Polar metabolites and lipids of activated mouse splenic CD8+ T cells (Pgd flox/flox control), HILIC positive mode

Naive CD8+ T cells were purified from the spleens of Pgd flox/flox mice without Cre and activated for 24 hours with anti-CD3, anti-CD28 and IL-2. The extract was analysed in positive ion mode, which favours choline-containing lipids and amino acids. These cells are the control for a T cell-specific loss of the pentose phosphate pathway enzyme PGD.

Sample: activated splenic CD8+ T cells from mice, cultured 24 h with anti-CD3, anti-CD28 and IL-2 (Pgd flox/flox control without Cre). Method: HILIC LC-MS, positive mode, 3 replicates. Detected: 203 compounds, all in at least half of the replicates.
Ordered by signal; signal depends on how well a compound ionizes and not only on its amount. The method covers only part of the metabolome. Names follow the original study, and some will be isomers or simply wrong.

- Phosphorylcholine
- Glycerophosphocholine
- PC 16:0/20:4
- Carnitine
- Glutamic acid
- Arginine
- Taurine
- Glutamine
- PC 18:2_18:1
- PC 20:4_18:0
- PC 16:0/16:1
- PC 18:2_16:0
- PC 16:0/20:3
- PC 22:6_16:0
- LPC 16:0
- Phosphodimethylethanolamine
- PC 16:0/18:2
- LPC 18:0
- PC 18:2_18:0
- Nicotinamide
- PC 14:0_16:0
- PC 16:0/16:0
- PC 16:0/14:0
- PC 18:0/22:6
- ATP
- PC 18:1/22:6
- Ornithine
- PC 16:0/22:6
- PC 16:0/20:5
- LPC 18:1
- PC 22:6_18:0
- Phenylalanine
- PC 18:2/16:1
- PE 18:0/20:4
- PC 20:2_22:6
- PC P-36:3
- PC P-38:4
- CAR 4:0
- PC 17:1_16:0
- PC 18:3_16:1
- PC 20:4_20:0
- PE 18:1/20:4
- PE P-16:0/22:6
- PC 22:5_20:4
- PC 18:2/22:6
- PC 22:6_20:1
- PC 30:1
- PE P-16:0/20:4
- PC 16:1_18:2
- PE 22:6/16:0
- Lysine
- PC 20:5_16:0
- PE 16:0/20:4
- Asparagine
- PE 18:1/22:6
- PE P-18:1/20:4
- 5'-Methylthioadenosine
- PE 16:0/22:6
- PC 28:0
- PC 22:6_20:2
- Tryptophan
- Cysteine-glutathione disulfide
- Dimethylarginine
- Methionine
- PE 18:0/22:6
- PC 16:0_15:0
- PC P-38:5
- PE P-38:5
- Phosphoserine
- PC 20:1_22:6
- Glutathione disulfide
- LPE 18:0
- PC 22:6_20:4
- PC 20:5_16:1
- PC 17:0/18:2
- Citrulline
- CTP
- UDP-N-acetylglucosamine
- PC 22:6_20:0
- PE P-18:0/20:4
- PC 15:0/22:5
- CAR 3:0
- Lysyl-glycine
- LPE 20:0
- Glycerophosphoethanolamine
- PC 15:1_22:6
- PE 16:0_18:1
- LPE 16:0
- PC 20:0/22:6
- PC P-40:6
- Methylhistidine
- PC 16:0_19:1
- LPC 20:4
- 7-Ketocholesterol
- PC 18:2_15:0
- Pro-Leu
- PE P-18:1/22:6
- Trimethyllysine
- PC P-38:3
- PC P-40:5
- PC 18:2_17:1
- Pro-Ile
- Pipecolic acid
- Leu-Ala
- PE 20:4_17:1
- PE P-18:0/22:6
- PC 18:0/20:2
- Indoleacetic acid
- N5-Iminoethylornithine
- PC 22:6_20:3
- LPC 20:1
- PE P-35:0
- LPE 18:1
- PE P-19:1/18:0
- PG 34:1
- LPC 16:1
- LPC 18:2
- Homostachydrine
- PE 18:2_18:1
- Carnosine
- LPC 20:3
- PC 22:6_16:1
- PE P-18:0_22:6
- N-Acetylarginine
- Phosphoethanolamine
- Indole-3-acetamide
- GTP
- Prenylcysteine
- PE 18:0/18:0
- PC P-36:2
- PC 39:4
- 3,4,5-Trimethoxycinnamic acid
- Inositol cyclic phosphate
- PC 17:0/22:6
- PE 16:1_20:4
- Thiomorpholine 3-carboxylic acid
- 4-(Trimethylammonio)but-2-enoic acid
- PC 22:6_22:6
- PE 16:0/18:2
- PE O-18:0/22:6
- PE P-18:1_22:6
- PC 20:4_22:6
- Pro-Glu
- Biotin
- Creatine phosphate
- LPC 22:6
- LPE 20:4
- PC 18:2_19:0
- Homoarginine
- S-Adenosylmethionine
- PE 16:0/20:5
- CDP-ethanolamine
- LPE 22:0
- PE 17:1_18:2
- LPC 14:0
- PE 22:6_20:2
- Sorbitol 6-phosphate
- PC 30:0
- PC P-38:6
- Glutaminyl-Glutamic acid
- PC 16:0/18:1
- PS 22:6_22:4
- LPE O-16:1
- Hexanoylglycine
- LPC 20:0
- CAR 4:0;OH
- GDP
- Sphingosine
- Pro-Ala
- PC 22:6_18:3
- Folic acid
- CAR 16:0
- 4-Hydroxyisoleucine
- Acetyl-CoA
- CMP-N-glycoloylneuraminic acid
- AMP
- PE 16:1/16:0
- LPC O-16:1
- CAR 18:1
- gamma-Glutamylleucine
- 3-Acetylacetanilide
- PE 42:9
- CAR DC4:0
- LPC 22:4
- 4-Acetamidobutanoic acid
- N-Methyllysine
- 2',3'-Anhydroadenosine
- LPC 22:5
- Methyladenosine monophosphate
- Argininosuccinic acid
- LPE 18:3
- Thiamine pyrophosphate
- Deoxycytidine
- trans-Cinnamic acid
- N-Acetyllysine
- CAR 6:0
- N-Acetylglutamine
- Thymine
- Histidine
- Imidazoleacetic acid
- Formiminoglutamic acid
- Phenylpropionylglycine
- Hypoxanthine

Phosphorylcholine, glycerophosphocholine and many phosphatidylcholine species dominate the top, reflecting active membrane phospholipid synthesis in proliferating lymphocytes. Glutamate, glutamine, arginine, taurine and carnitine are the most prominent small polar metabolites.